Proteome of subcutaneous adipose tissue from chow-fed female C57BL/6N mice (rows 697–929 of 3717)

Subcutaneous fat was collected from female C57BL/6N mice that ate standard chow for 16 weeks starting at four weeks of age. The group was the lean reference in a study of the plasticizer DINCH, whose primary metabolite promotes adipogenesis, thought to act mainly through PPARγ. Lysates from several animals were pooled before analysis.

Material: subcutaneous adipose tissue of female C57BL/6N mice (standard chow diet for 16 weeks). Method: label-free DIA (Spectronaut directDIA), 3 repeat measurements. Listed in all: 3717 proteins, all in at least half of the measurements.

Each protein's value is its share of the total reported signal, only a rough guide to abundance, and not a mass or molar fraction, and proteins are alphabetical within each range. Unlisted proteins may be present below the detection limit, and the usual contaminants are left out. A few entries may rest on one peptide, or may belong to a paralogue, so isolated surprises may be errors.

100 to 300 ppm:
- Acad9
- Adh1
- Aldh4a1
- Ap1b1
- Atp5pd
- Atp6v1a
- Bpnt1
- Ca2
- Cct6a
- Cd14
- Cd163
- Cd34
- Cd5l
- Clybl
- Col4a3
- Commd3
- Copb2
- Coq9
- Cpox
- Cryz
- Ctsc
- Ctss
- Ctsz
- Cyc1
- Dag1
- Dbnl
- Dbt
- Dctn2
- Ddah1
- Dpp3
- Dynll2
- Eef1a2
- Eif3i
- Elob
- Eml2
- Erp29
- Fbxo11
- Fh
- Fmod
- Fscn1
- Galk1
- Galm
- Gnas
- Gns
- Gpi
- Grhpr
- Hdgf
- Hdlbp
- Hexa
- Hnrnpl
- Hnrnpm
- Hprt1
- Idh3g
- Il1rap
- Lamp2
- Lamtor4
- Lgals3
- Lima1
- Marcks
- Mat2b
- Mfap5
- Nans
- Nap1l1
- Npm1
- Nudt5
- Nutf2
- Pabpn1
- Pck1
- Pdcd6ip
- Pglyrp2
- Plpp3
- Ppp1r12a
- Psma3
- Psmb7
- Psmd14
- Psmd9
- Ptgr2
- Rab3d
- Raly
- Rhoa
- Rpl8
- Rps11
- Rps27
- Rpsa
- Set
- Sftpd
- Sh3gl1
- Sh3glb1
- Skic8
- Slc1a5
- Slc25a4
- Slc3a2
- Sorbs2
- Sorbs3
- Syncrip
- Tardbp
- Tax1bp3
- Thbs1
- Thop1
- Tmem109
- Tpr
- Twf1
- Uap1l1
- Ube2i
- Ufm1
- Uqcrfs1
- Vdac1
- Vnn1
- Vta1
- Wfdc18
- Wipf1
- Zzef1

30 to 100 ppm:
- Acaa1a
- Aco1
- Acsf2
- Actn2
- Acy3
- Acyp2
- Add3
- Adprs
- Akr1b8
- Aldh1a1
- Anxa7
- Apip
- Appl1
- Arf3
- Arpin
- Arsa
- Art3
- Ass1
- Atp5me
- Bgn
- Bpgm
- C4bpa
- Capza1
- Capza2
- Chil3
- Cmpk1
- Cnn3
- Coa7
- Cops4
- Cops6
- Coro7
- Cox5a
- Cpsf6
- Csde1
- Ctbs
- Ctsh
- Cyb5b
- Cyfip2
- Dazap1
- Ddost
- Dnajc8
- Eci1
- Ehd1
- Eif3g
- Entpd2
- Epb41l2
- Etfdh
- Fabp3
- Fbn2
- Gcn1
- Glod4
- Gnai3
- Gpld1
- Gpt
- Gstm2
- H2-Aa
- Hacl1
- Hexb
- Hsd17b4
- Hsd17b8
- Hspb1
- Igkv5-48
- Isyna1
- Lama5
- Lap3
- Lta4h
- M6pr
- Manf
- Mrc1
- Myg1
- Myh10
- Mylk
- Nampt
- Ndufs2
- Nln
- Pa2g4
- Pafah1b2
- Pgam2
- Pgm2
- Plaat3
- Pld4
- Pnpla2
- Pon2
- Ppp2r2a
- Prg2
- Prkaca
- Psmb1
- Ptpn6
- Ptprc
- Qki
- Rab8a
- Ranbp1
- Rnps1
- Rps15a
- Rps3a
- Rps4x
- Rps6
- Rpusd4
- Rsu1
- Rtn3
- Sec13
- Septin11
- Slc25a10
- Slc4a1
- Snrpd2
- Srsf7
- Ssr1
- Tcp1
- Thy1
- Tln2
- Tmem43
- Ttc3
- Ttc38
- Tubb2a
- Tubb6
- Txndc5
- Ubr4
- Ugdh
- Uqcrc2
- Vps26a
- Xdh